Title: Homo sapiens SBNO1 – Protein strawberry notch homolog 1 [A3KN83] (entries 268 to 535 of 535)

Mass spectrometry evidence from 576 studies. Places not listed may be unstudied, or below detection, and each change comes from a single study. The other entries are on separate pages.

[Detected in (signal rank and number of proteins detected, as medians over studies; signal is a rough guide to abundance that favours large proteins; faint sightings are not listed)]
VL-17A cells	#3400 of 6100 (1 study)
peripheral blood AML blasts	#3200 of 5500 (1 study)
lentoid bodies	#4100 of 8700 (1 study)
liver	#3700 of 6900 (2 studies, 3500 to 3800)
iPSC-derived microglia	#3600 of 6700 (2 studies, 3300 to 3900)
CaOV3 cells	#3100 of 5000 (1 study)
medulloblastoma	#3900 of 7700 (2 studies)
PC-3 cells	#3800 of 7500 (3 studies, 3400 to 3900)
H1299 cells	#3900 of 7500 (2 studies, 3300 to 4500)
HFFF-TERT fibroblasts	#3700 of 6900 (2 studies, 3500 to 3900)
Calu-3 cells	#3800 of 7400 (2 studies, 3500 to 4200)
brain microvascular endothelial cells	#3400 of 5900 (2 studies, 2100 to 4700)
293T cells (Homo sapiens with Severe acute respiratory syndrome coronavirus 2)	#3900 of 7600 (1 study)
SK-OV-3 cells	#3100 of 4900 (2 studies, 2900 to 3300)
MNT-1 cells	#3400 of 5800 (2 studies, 2300 to 4500)
293T cells	#3900 of 7600 (1 study)
renal proximal tubular epithelial cells (Homo sapiens with BK polyomavirus)	#3900 of 7500 (1 study)
neural progenitor cells	#3900 of 7500 (2 studies, 3800 to 4000)
peripheral blood leukemia cells	#3400 of 5600 (3 studies, 3200 to 3500)
induced neurons	#4000 of 7800 (2 studies, 3800 to 4200)
IGROV1 cells	#3300 of 5200 (1 study)
HFFF-TERT fibroblasts (Homo sapiens with Vaccinia virus)	#3800 of 6900 (2 studies, 3500 to 4000)
H9 embryonic stem cells	#3100 of 4600 (1 study)
HepG2 cells	#3900 of 7200 (15 studies, middle half 2600 to 4300)
MFM223 and MDA-MB-231 cells	#3800 of 6900 (1 study)
iPSC-derived endothelial cells	#3800 of 6700 (1 study)
Huh7 cells (Homo sapiens with SARS coronavirus)	#3700 of 6500 (1 study)
ovarian tumor	#4000 of 7300 (3 studies, 3000 to 5800)
SCaBER cells	#3400 of 5400 (1 study)
SKM-1 cells	#3600 of 6000 (1 study)
SNU-423 cells	#3800 of 6600 (1 study)
PNT1A cells	#3400 of 5300 (1 study)
iPSC-derived dopaminergic neurons	#4400 of 8800 (1 study)
lung adenocarcinoma cells	#4000 of 7100 (2 studies, 2500 to 5400)
iPSC-derived neurons	#4300 of 8200 (2 studies, 3600 to 4900)
blood neutrophils	#3300 of 5000 (1 study)
KMS-34 cells	#3200 of 4700 (1 study)
A-498 cells	#4100 of 7400 (1 study)
DAOY cells	#3700 of 5900 (2 studies, 2800 to 4500)
breast tumor	#3300 of 4900 (1 study)
breast	#3700 of 5900 (1 study)
MDA-MB-468 cells	#3900 of 6700 (3 studies, 1100 to 4100)
Panc-1 cells	#3900 of 6600 (5 studies, 2200 to 4400)
iPSC-derived midbrain progenitor cells	#3900 of 6700 (1 study)
CD4+CCR6+ T cells	#3400 of 5000 (1 study)
Huh7 cells	#4300 of 7900 (6 studies, 2900 to 5100)
HPAF-II cells	#3400 of 4900 (1 study)
KURAMOCHI cells	#3500 of 5100 (1 study)
LPS141 cells	#4000 of 6600 (1 study)
HUVEC	#4500 of 8500 (3 studies, 3200 to 4700)
ARPE-19 cells	#4500 of 8300 (1 study)
pelvis bone marrow	#3700 of 5500 (1 study)
prostate cancer organoids	#4200 of 7100 (1 study)
Huh7 cells (Homo sapiens with Severe acute respiratory syndrome coronavirus 2)	#4300 of 7600 (1 study)
skin fibroblasts	#4000 of 6500 (2 studies, 2800 to 5300)
NCI-H1975 cells	#4400 of 7900 (1 study)
placenta barrier model	#4200 of 7000 (1 study)
skin	#3700 of 5400 (1 study)
brain	#4000 of 6300 (1 study)
kidney tubular epithelial cells	#4800 of 9200 (1 study)
aortic endothelial cells	#4600 of 8600 (1 study)
vertebra bone marrow	#3700 of 5400 (1 study)
BLM cells	#4400 of 7700 (1 study)
retinal pigment epithelium	#4200 of 7100 (1 study)
brain endothelial cells	#4700 of 8500 (1 study)
liver sinusoidal endothelial cells	#4200 of 6800 (1 study)
LS174T cells	#3900 of 6000 (1 study)
leukemic stem/progenitor cells	#4500 of 7800 (1 study)
NCI-H292 cells	#4000 of 6000 (1 study)
BT-20 cells	#4700 of 8100 (1 study)
JHOC-5 cells	#4400 of 6900 (2 studies, 3200 to 5500)
liver metastasis	#4400 of 7000 (1 study)
cancer-associated fibroblasts	#4300 of 6700 (2 studies, 3900 to 4800)
kidney	#4200 of 6400 (1 study)
pancreas	#4200 of 6200 (1 study)
mobilized peripheral blood CD34+ cells	#4800 of 8300 (1 study)
U-87 MG cells	#4700 of 7900 (2 studies, 4500 to 5000)
kidney endothelial cells	#5000 of 8500 (1 study)
iPSC-derived neural cells	#5000 of 8300 (1 study)
iPSC-derived cardiomyocytes	#4400 of 6500 (3 studies, 3200 to 4600)
iPSC-derived macrophages	#5200 of 9100 (1 study)
lung endothelial cells	#5000 of 8500 (1 study)
Hep3B2.1-7 cells	#4500 of 6600 (1 study)
transplanted colon organoids	#4500 of 6700 (1 study)
mesangial cells	#4600 of 6800 (1 study)
A431 cells	#5000 of 8000 (2 studies, 4600 to 5400)
lung	#5600 of 9800 (2 studies, 4800 to 6400)
OV231 cells	#4800 of 7200 (1 study)
QBI-293 cells	#4700 of 7000 (1 study)
cardiac endothelial cells	#5300 of 8400 (1 study)
iPSC-derived cardiac cells	#4800 of 6800 (1 study)
liver endothelial cells	#5300 of 8400 (1 study)
blood outgrowth endothelial cells	#5400 of 8300 (1 study)
iPSC-derived retinal pigment epithelium	#5200 of 7600 (1 study)
head and neck squamous cell carcinoma tumor	#5700 of 9200 (1 study)
pancreatic tumor	#5500 of 8200 (2 studies, 5300 to 5700)

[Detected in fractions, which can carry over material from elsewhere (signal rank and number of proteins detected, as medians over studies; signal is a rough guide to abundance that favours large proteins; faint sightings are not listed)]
Huh7 cells, cytoplasm	#860 of 5700 (1 study)
K562 cells, NP-40-soluble fraction	#1300 of 5400 (1 study)
naive pluripotent stem cells, chromatin	#1600 of 5600 (1 study)

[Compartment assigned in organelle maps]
nucleus	NCI-H1568 cells, NCI-H1975 cells, NCI-H2009 cells, Flp-In 293 cells, U2OS cells

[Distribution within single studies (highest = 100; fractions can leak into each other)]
CAL-51 cells 100, HCC38 cells 84, MCF7 cells 79, T47D cells 71, down to BT-20 cells 54
embryoid bodies 100, induced pluripotent stem cells 79, foreskin fibroblasts 22
NB4 cells 100, SIG-M5 cells 81, UT-7 cells 79, ML-2 cells 64, down to SKM-1 cells 24
SK-MEL-1 cells 100, SH-4 cells 60, SK-MEL-3 cells 47, A375 cells 45, down to G-361 cells 43
COR-L24 cells 100, KYSE-270 cells 58, SU.86.86 cells 56, TT cells 35
Jurkat cells 100, SK-N-AS cells 89, HEK293T cells 72, CAL-33 cells 35
K562 cells 100, SK-MEL-147 cells 99, Jurkat cells 94, NCI-H2030 cells 79, down to LPS141 cells 45
MIA PaCa-2 cells 100, AsPC-1 cells 81, Panc 10.05 cells 61, PANC-1 cells 46, down to SW1990 cells 5
A2780 cells 100, NIH:OVCAR-3 cells 60, KURAMOCHI cells 57, ES-2 cells 54, down to IGROV1 cells 41

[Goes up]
primary B cells isolated from human peripheral blood and cultured | EBV infection (2 days) vs uninfected | 1.3x (n=3)
primary B cells isolated from human peripheral blood and cultured | EBV infection (4 days) vs uninfected | 1.3x (n=3)
colon tissue from colorectal cancer patients | colorectal cancer tumor vs adjacent normal tissue | 2.9x (n=45)
patient-derived GNS166 glioma stem cells cultured as adherent neural stem cell cultures | 5 µM FRB56 vs untreated | 1.5x (n=4)
human HFFF-TERT fibroblasts | MG132 (from 2 h after infection) vs no MG132, in vaccinia virus infection at 12 h | 1.4x (n=3)
human induced pluripotent stem cells 201B7 vs human dermal fibroblasts HDF1388 in culture | iPSC 201B7 vs parental dermal fibroblasts | 2.5x (n=3)
liver tissue from patients with hepatocellular carcinoma | hepatocellular carcinoma tumor vs adjacent non-tumor tissue | 1.8x (n=124)
early-stage non-small cell lung cancer tumours | large cell neuroendocrine carcinoma vs adenocarcinoma | 1.5x (n=10)
cytosolic fraction of human MB135 myoblasts with inducible PABPN1 Ala16 | doxycycline-induced expanded PABPN1 (Ala16) vs vehicle | 1.6x (n=3)
human induced pluripotent stem cell-derived retinal pigment epithelium monolayers | 12 h after enzymatic dissociation vs undissociated monolayer | 1.4x (n=3)
human pluripotent stem cells differentiating into cerebral organoids | 4 days vs 0 min of differentiation | 1.5x (n=4)
human UM-Chor1 chordoma cells expressing Cas9 | TBXT-inhibiting DARPin D4 vs control DARPin E3_5, both with non-targeting sgRNA | 1.6x (n=3)

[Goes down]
human 1BR3-hTERT immortalized fibroblasts | 6 Gy irradiation (48 h) vs untreated, in PBRM1 knockout cells | 1.4x (n=2)
human A375 melanoma cells | gemcitabine (20 nM, 24 h) vs untreated | 1.6x (n=3)
human A375 melanoma cells | vemurafenib (24 h) vs untreated | 1.7x (n=3)
human A431 epidermoid carcinoma cells | gefitinib (48 h) vs untreated, both with BCL6 siRNA | 1.4x (n=3)
human A549 cells | PR8 wild-type influenza A virus infection vs mock | 1.7x (n=6)
human A549 cells | PR8 virus with NS1 F103/M106 infection vs mock | 1.8x (n=6)
human A549 lung adenocarcinoma cells | dexamethasone (1 µM, 48 h) vs untreated | 1.7x (n=4)
human A549-ACE2 cells | tubercidin vs DMSO, SARS-CoV-2 infected | 1.5x (n=4)
chromatin fraction of human BLaER1 cells | 24 h after induction vs uninduced, both DMSO vehicle | 1.6x (n=3)
colorectal cancer patient-derived organoid cells expanded in culture | interferon gamma (600 ng/ml, 48 h) vs DMSO vehicle control | 1.9x (n=3)
10-week cortical organoids differentiated from human induced pluripotent stem cells vs human induced pluripotent stem cells (UCLiOO017-A-1 line) | cortical organoids (IDMA medium) vs undifferentiated iPSCs | 15x (n=3)
human DU145 prostate cancer cells | GC7 vs untreated | 1.5x (n=3)
FACS-sorted erythroid cells from in vitro differentiation of human CD34+ hematopoietic stem and progenitor cells | orthochromatic stage vs polychromatophilic stage | 1.6x (n=4)
human EW-3 Ewing sarcoma cells with doxycycline-inducible EWSR1-ERG shRNA | doxycycline-induced EWSR1-ERG knockdown vs untreated | 1.5x (n=3)
human GSC456 glioblastoma stem cells | YRDC knockdown vs control knockdown, both in high threonine medium | 1.5x (n=4)
human HCC827 lung adenocarcinoma cells | gefitinib-resistant HCC827/GR vs parental HCC827 | 2.6x (n=3)
human HEK cells with inducible His-tagged SPG7 | doxycycline-induced SPG7 E409Q vs uninduced (DMSO) | 1.5x (n=5)
human HEK293T cells | chronic heat stress 39 °C for 4 days vs 37 °C, Hsp90β knockout | 1.5x (n=3)
human HEK293T cells | cPDS vs untreated | 1.7x (n=5)
human HEK293T cells | MG132 vs DMSO in cysteine-free medium | 1.8x (n=4)
human HMC3 microglial cells | narciclasine (24 h) vs DMSO | 2x (n=3)
human HMC3 microglial cells | Torin2 (24 h) vs DMSO | 2.9x (n=3)
human HT29 colorectal cancer cells | PHD2 and GSTP1 double knockout vs control | 1.8x (n=3)
human HT-29 colorectal adenocarcinoma cells | 25 µM mitragynine (24 h) vs DMSO vehicle | quantified only in vehicle control (n=5)
human HT-29 colorectal adenocarcinoma cells | 50 µM mitragynine (24 h) vs DMSO vehicle | quantified only in vehicle control (n=5)
human Huh7.5 hepatoma cells transduced with lentivirus | Zika virus infection vs mock, in empty-vector control cells | 4.1x (n=4)
proliferative early-passage human IMR90 lung fibroblasts | Inflachromene (5 days) vs untreated | 1.8x (n=3)
proliferative early-passage human IMR90 lung fibroblasts | DMAG-17 (3 days) vs untreated | 1.5x (n=3)
proliferative early-passage human IMR90 lung fibroblasts | serum starvation (0.01% FBS, 1 day) vs complete medium | 1.8x (n=3)
human hiPSC-derived Ngn2-induced neurons vs human hiPSCs | Ngn2-induced neurons (18 days) vs hiPSCs | 2x (n=2)
H9 human embryonic stem cells differentiating into induced neurons by NGN2 induction | day 2 vs day 0 of neuronal differentiation | 1.4x (n=2)
H9 human embryonic stem cells differentiating into induced neurons by NGN2 induction | day 4 vs day 0 of neuronal differentiation | 1.5x (n=2)
H9 human embryonic stem cells differentiating into induced neurons by NGN2 induction | day 6 vs day 0 of neuronal differentiation | 1.7x (n=2)
H9 human embryonic stem cells differentiating into induced neurons by NGN2 induction | day 8 vs day 0 of neuronal differentiation | 1.9x (n=2); this study has 2 more such comparisons
human iPSC-derived NGN2-induced glial-free excitatory neurons (igNeurons) differentiated from iPSCs | day 40 neurons vs undifferentiated iPSCs | quantified only in iPSC day 0 (n=3)
human iPSC-derived cells carrying doxycycline-inducible NGN2, cultured feeder-free | day 7 of neuronal induction vs undifferentiated iPSCs | 3.1x (n=3)
human iPSC-derived cells carrying doxycycline-inducible NGN2, cultured feeder-free | day 14 of neuronal induction vs undifferentiated iPSCs | 3.7x (n=3)
human iPSC-derived cardiomyocytes | day 60 vs day 5 of maturation, wild type | 15x (n=3)
human induced pluripotent stem cells differentiated into keratinocytes in culture | day 17 of differentiation vs day 0 | 1.8x (n=5)
human KOLF2.1J iPSCs differentiated into neurons in culture | day 3 of neuronal differentiation vs undifferentiated iPSCs | 1.6x (n=5)
human KOLF2.1J iPSCs differentiated into neurons in culture | day 7 of neuronal differentiation vs undifferentiated iPSCs | 3.6x (n=5)
human KOLF2.1J iPSCs differentiated into neurons in culture | day 10 of neuronal differentiation vs undifferentiated iPSCs | 5.7x (n=5)
human KOLF2.1J iPSCs differentiated into neurons in culture | day 14 of neuronal differentiation vs undifferentiated iPSCs | 5.9x (n=5); this study has 2 more such comparisons
human NGN3-inducible iPSC-derived neurons (NGN3m line) differentiated in culture | day 3 vs day 0 of doxycycline-induced NGN3 differentiation | 1.9x (n=3)
human NGN3-inducible iPSC-derived neurons (NGN3m line) differentiated in culture | day 5 vs day 0 of doxycycline-induced NGN3 differentiation | 3.1x (n=3)
human Ff-I01 iPSCs differentiated into hepatocyte-like cells in 2D culture | day 7 of differentiation vs day 0 iPSCs | 1.5x (n=3)
human Ff-I01 iPSCs differentiated into hepatocyte-like cells in 2D culture | day 13 of differentiation vs day 0 iPSCs | 1.9x (n=3)
human Ff-I01 iPSCs differentiated into hepatocyte-like cells in 2D culture | day 17 of differentiation vs day 0 iPSCs | 5.7x (n=2)
human Ff-I01 iPSCs differentiated into hepatocyte-like cells in 2D culture | day 21 of differentiation vs day 0 iPSCs | 3.2x (n=3)
human jejunal enteroids derived from adult stem cells | apical-out suspension culture vs Matrigel culture, both in differentiation medium for 6 days | 3x (n=4)
human K562 cells with SNORD127 gene inactivated | PMA vs untreated, in SNORD127-inactivated cells | 1.8x (n=3)
human K562 cells with SNORD91A gene inactivated | PMA vs untreated, in SNORD91A-inactivated cells | 1.6x (n=4)
immortalized human KM155C25 skeletal muscle satellite cells | differentiation day 4 (96 h) vs proliferating myoblasts (day -1) | 1.4x (n=3)
human LNCaP cells | compound T (48 h) vs DMSO | 2.4x (n=3)
human LUHMES cells differentiated towards neurons in culture | day 15 of differentiation vs day 0, wild type | 2.8x (n=3)
human MDA-MB-231 triple-negative breast cancer cells | cisplatin-resistant vs cisplatin-sensitive | 1.8x (n=3)
human MDA-MB-231 breast cancer cells | palbociclib (7 days) vs DMSO, in serum-containing medium | 1.9x (n=2)
human MDA-MB-231 breast cancer cells | palbociclib (7 days) vs DMSO, serum-free medium for the last 24 h | 1.6x (n=3)
human MDA-MB-231 triple-negative breast cancer cells | radioresistant vs parental (radiosensitive) | 2.3x (n=3)
human OMM2.5 uveal melanoma cells expressing Cas9 with a doxycycline-inducible CDS2 sgRNA | doxycycline-induced CDS2 knockout vs DMSO vehicle | 1.4x (n=3)
human PANC-1 pancreatic cancer cells | RMC-7977 (168 h) vs DMSO | 1.7x (n=3)
pancreatic cells differentiated in vitro from human embryonic stem cell line HUES8 | day 59 duct-like organoids vs day 13 pancreatic progenitors | 1.4x (n=3)
human PC3 prostate cancer cells vs human RWPE-1 benign prostate epithelial cells | PC3 prostate cancer cells vs benign RWPE-1 cells, both in MEM | 1.6x (n=3)
human PC3 cells | compound T (48 h) vs DMSO | 2.6x (n=3)
human ReNcell neural stem cells differentiated into neurons | day 3 vs day 0 of neuronal induction, 2D culture | 2.1x (n=2)
human ReNcell neural stem cells differentiated into neurons | day 8 vs day 0 of neuronal induction, 2D culture | 2.8x (n=2)
human ReNcell neural stem cells differentiated into neurons | day 18 vs day 0 of neuronal induction, 2D culture | 2.7x (n=2)
human ReNcell neural stem cells differentiated into neurons | day 3 vs day 0 of neuronal induction, 3D culture | 1.6x (n=2); this study has 2 more such comparisons
human SW620 colorectal cancer cells | oxaliplatin vs untreated, both with OGT knockdown | quantified only in siOGT (n=3)
human THP-1 cells | Semliki Forest virus infection vs mock | 4x (n=4)
PMA-differentiated human THP-1 macrophages | MVA infection (12 h) vs mock-infected (12 h) | 1.3x (n=2)
PMA-differentiated human THP-1 macrophages vs human THP-1 cells | PMA-differentiated M0 macrophages vs undifferentiated THP-1 monocytes | 1.6x (n=3)
human U937 promonocytic cells | DON vs untreated | 1.5x (n=3)
human U937 promonocytic cells | DON plus prostratin vs untreated | 1.5x (n=3)
human VL-17A cells (HepG2 derivative overexpressing alcohol dehydrogenase and CYP2E1) | 100 mM ethanol for 48 h vs untreated | 1.5x (n=5)

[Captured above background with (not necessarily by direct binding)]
streptavidin pull-downs of biotinylated proteins from human A549 cells expressing BRD9-TurboID vs streptavidin pull-downs of biotinylated proteins from human A549 cells expressing mCherry-TurboID | BRD9-TurboID vs mCherry-TurboID control | 3.5x (n=3)
streptavidin pull-downs of biotinylated proteins from human AD-293 cells transiently expressing BirA* fusions, grown with biotin | BirA*-TLK2 pull-down vs BirA* alone | 2.9x (n=9)
His-tag pull-downs from cultured human cells | His-VAPA pull-down vs His-GFP alone | 10x (n=4)
streptavidin BioID pull-downs from human HEK293 T-REx Flp-In cells | BirA*-FTO pull-down vs NLS-BirA* | 2.6x (n=4)
streptavidin BioID pull-downs from human HEK293 T-REx Flp-In cells | BirA*-CAPAM pull-down vs BirA* alone | 2.9x (n=3)
streptavidin pull-downs of biotinylated proteins from human HAP1 cells | TurboID-PARP7 pull-down vs parental cells without TurboID | 16x (n=3)
anti-HA pull-downs from formaldehyde-crosslinked human HAP1 cells | SRBD1-HA pull-down vs parental cells without HA tag | 7.9x (n=4)
anti-IGF2BP3 or control IgG immunoprecipitates from human HCT116 cells | anti-IGF2BP3 pull-down vs control IgG, DMSO vehicle | quantified only in IGF2BP3 DMSO (n=3)
anti-IGF2BP3 or control IgG immunoprecipitates from human HCT116 cells | anti-IGF2BP3 pull-down with RNase wash vs control IgG, DMSO vehicle | quantified only in IGF2BP3 DMSO RNase (n=3)
streptavidin pull-downs of biotinylated proteins from human HEK293 Flp-In T-REx cells expressing Myc-UltraID constructs | full-length RNPS1-UltraID vs NLS-UltraID control | 2.2x (n=4)
streptavidin pull-downs from human HEK293 cells | BirA*Flag-tLT330 pull-down vs BirA*Flag alone | 5.4x (n=3)
streptavidin pull-downs from human HEK293 cells | tLT330-BirA*Flag pull-down vs BirA*Flag alone | 3.1x (n=3)
GlcNAz click-chemistry pull-downs from human HEK293T cells | GlcNAz labeling vs no GlcNAz | 4.7x (n=3)
anti-GFP chromatin pull-downs from human HEK293T cells with doxycycline-induced GFP-tagged protein | ZBTB11-GFP pull-down vs GFP alone | quantified only in ZBTB11-GFP (n=2)
anti-GFP chromatin pull-downs from human HEK293T cells with doxycycline-induced GFP-tagged protein | ZBTB7A-GFP pull-down vs GFP alone | quantified only in ZBTB7A-GFP (n=2)
streptavidin pull-downs from human 293T cells expressing TurboID | TurboID-FOXN4 pull-down vs TurboID alone | 18x (n=3)
streptavidin pull-downs of biotinylated proteins from human HEK293T cells expressing miniTurbo fusions | ZNF746 miniTurbo pull-down (DMSO) vs NLS-miniTurbo control | 3.8x (n=3)
native mononucleosome chromatin immunoprecipitates from human HEK293T cells | VPS72 antibody IP vs GFP antibody IP | quantified only in VPS72 IP (n=2)
streptavidin pull-downs of biotinylated proteins from human MRC-5/hTERT lung fibroblasts expressing TurboID fusions | IRF9-TurboID vs TurboID-GFP, both with IFN-α2 for 20 min | quantified only in IRF9 20 min (n=3)
streptavidin pull-downs of biotinylated proteins from human MRC-5/hTERT lung fibroblasts expressing TurboID fusions | IRF9-TurboID vs TurboID-GFP, both with IFN-α2 for 120 min | 5.6x (n=3)
streptavidin pull-downs from human RCC4 clear cell renal carcinoma cells expressing TurboID fusions | HILPDA-TurboID pull-down vs NES-TurboID pull-down | 2.1x (n=2)
streptavidin pull-downs of biotinylated proteins from human RPE1 cells stably expressing mCherry-p62 | miniTurbo-mCherry-p62 proximity labelling vs mCherry-p62 without miniTurbo | 2.3x (n=4)
BioID proximity-labelled proteins from human T-REx HEK293 cells | NS5 BioID vs negative control | 7.5x (n=4)
streptavidin pull-downs from human U2OS cell lines stably expressing TurboID constructs | TurboID-PML wild type vs TurboID alone | quantified only in PML WT (n=3)
streptavidin pull-downs from human U2OS cell lines stably expressing TurboID constructs | TurboID-PML 3MAS mutant vs TurboID alone | quantified only in PML 3MAS (n=3)
streptavidin pull-downs from human U2OS cell lines stably expressing TurboID constructs | TurboID-PML wild type vs TurboID alone, both with arsenic trioxide | quantified only in PML WT ATO (n=3)
RIME chromatin pull-downs from human VCaP cells | SUMO2/3 pull-down vs IgG control pull-down, vehicle-treated | 20x (n=3)

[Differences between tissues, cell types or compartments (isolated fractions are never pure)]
Homo sapiens | cancer-associated fibroblasts vs cancer cell lines | 2.3x lower (n=3)
Homo sapiens CD4+ T cells | nucleus vs cytosol, resting cells | 1.9x lower (n=3)
Homo sapiens CD4+ T cells | membrane/organelle fraction vs cytosol, resting cells | 1.4x lower (n=3)
Homo sapiens | foreskin fibroblasts vs H9 embryonic stem cells | 1.3x lower (n=3)
Homo sapiens | foreskin fibroblasts vs HS980 embryonic stem cells | 1.4x lower (n=3)
Homo sapiens | HCT116 vs HCT15 cells, both with BSA vehicle | 1.9x lower (n=6)
Homo sapiens HEK293F cells | nuclear fraction vs cytoplasmic fraction | 1.8x higher (n=4)
Homo sapiens | KURAMOCHI vs OVSAHO cells | 2.4x higher (n=6)
human neural stem cells | nucleus vs cytosol | 2.1x lower (n=4)

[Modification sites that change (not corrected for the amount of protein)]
K149 acetylation (A3KN83): human JJN3 multiple myeloma cells | KANSL2 knockout vs wild type | 1.5x higher (n=4)
S1062 phosphorylation (A3KN83): human NCI-H358 lung cancer cells | MRTX1257 (24 h) vs DMSO | 1.8x lower (n=4)
S214 phosphorylation (A3KN83): human BL-2 Burkitt lymphoma cells | 30 min anti-IgM stimulation vs unstimulated, both with DMSO solvent | 1.4x lower (n=2)
S214 phosphorylation (A3KN83): human DLD-1 cells | 10% serum (10 min) vs untreated | 6.9x lower (n=4)
S214 phosphorylation (A3KN83): human retinal pigment epithelial cells | okadaic acid vs untreated | 1.5x higher (n=3)
S214 phosphorylation (A3KN83): human pluripotent stem cells differentiating into cerebral organoids | 4 days vs 0 min of differentiation | 1.8x higher (n=4)
S214 phosphorylation (A3KN83): human pluripotent stem cells differentiating into cerebral organoids | 8 days vs 0 min of differentiation | 1.5x higher (n=4)
S689 phosphorylation (A3KN83): human OVCAR5 ovarian cancer cells | cisplatin for 24 h vs untreated, V5-CT45 cells | 3.4x higher (n=4)
S692 phosphorylation (A3KN83): human HaCaT cells | 10% serum (10 min) vs untreated | 11x higher (n=4)
S692 phosphorylation (A3KN83): human OVCAR5 ovarian cancer cells | cisplatin for 24 h vs untreated, V5 control cells | 2.3x higher (n=4)
S692 phosphorylation (A3KN83): human OVCAR5 ovarian cancer cells | cisplatin for 24 h vs untreated, V5-CT45 cells | 3.5x higher (n=4)
S693 phosphorylation (A3KN83): human DLD-1 cells | 10% serum (10 min) vs untreated | 4.2x lower (n=4)
S697 phosphorylation (A3KN83): human OVCAR5 ovarian cancer cells | cisplatin for 24 h vs untreated, V5 control cells | 1.9x higher (n=4)
S697 phosphorylation (A3KN83): human OVCAR5 ovarian cancer cells | cisplatin for 24 h vs untreated, V5-CT45 cells | 2.7x higher (n=4)
S697 phosphorylation (A3KN83): human PANC-1 pancreatic carcinoma cells | vvDD-IL2 vaccinia virus infection vs mock | 1.9x lower (n=4)
S697 phosphorylation (A3KN83): human U251 glioblastoma cells | 10 µM ALGERNON (72 h) vs untreated | 2.2x higher (n=4)
S794 phosphorylation (A3KN83): human hepatocellular carcinoma cells, phosphopeptide-enriched | glucagon vs vehicle | 20x higher (n=4)
S794 phosphorylation (A3KN83): human Jurkat T cells | activation for 18 h vs unstimulated | 1.8x higher (n=3)
S794 phosphorylation (A3KN83): human MIA PaCa-2 pancreatic cancer cells | MRTX1257 (24 h) vs DMSO | 1.4x lower (n=4)
S794 phosphorylation (A3KN83): human MIA PaCa-2 cells | 10% serum (10 min) vs untreated | 3.3x higher (n=4)
S794 phosphorylation (A3KN83): human OVCAR5 ovarian cancer cells | cisplatin for 24 h vs untreated, V5-CT45 cells | 3.8x lower (n=4)
S794 phosphorylation (A3KN83): human PANC-1 pancreatic carcinoma cells | vvDD-IL2 vaccinia virus infection vs mock | 1.4x lower (n=4)
S794 phosphorylation (A3KN83): human retinal pigment epithelial cells | USP7 inhibitor (2 h) vs untreated | 1.9x higher (n=3)
S794 phosphorylation (A3KN83): human SU-DHL-4 cells | additional 10% serum (10 min) vs untreated | 3x higher (n=4)
S794 phosphorylation (A3KN83): human SW-480 colorectal adenocarcinoma cells | LB-100 (4 µM, 12 h) vs untreated | 2.8x higher (n=4)
S794 phosphorylation (A3KN83): human SW837 colorectal cancer cells | MRTX1257 (72 h) vs DMSO | 2.1x lower (n=4)
S807 phosphorylation (A3KN83): human RPE-1 retinal pigment epithelial cells | kinase-dead DYRK1A(K188R)-SFB vs wild-type DYRK1A-SFB overexpression | 1.4x higher (n=4)
S815 phosphorylation (A3KN83): human BT-474 cells | 10% serum (10 min) vs untreated | 1.6x higher (n=4)
S815 phosphorylation (A3KN83): human DLD-1 cells | 10% serum (10 min) vs untreated | 130x higher (n=4)
S815 phosphorylation (A3KN83): human HaCaT cells | 10% serum (10 min) vs untreated | 450x higher (n=4)
S815 phosphorylation (A3KN83): human retinal pigment epithelial cells | USP7 inhibitor (2 h) vs untreated | 1.7x lower (n=3)
S815 phosphorylation (A3KN83): human retinal pigment epithelial cells | USP7 inhibitor (4 h) vs untreated | 2.2x lower (n=2)
S823 phosphorylation (A3KN83): human BT-474 cells | 10% serum (10 min) vs untreated | 1.9x higher (n=4)
S823 phosphorylation (A3KN83): human DLD-1 cells | 10% serum (10 min) vs untreated | 2.6x higher (n=4)
S823 phosphorylation (A3KN83): human HaCaT cells | 10% serum (10 min) vs untreated | 1.8x higher (n=4)
S823 phosphorylation (A3KN83): human ML-1 cells | 10% serum (10 min) vs untreated | 1.7x higher (n=4)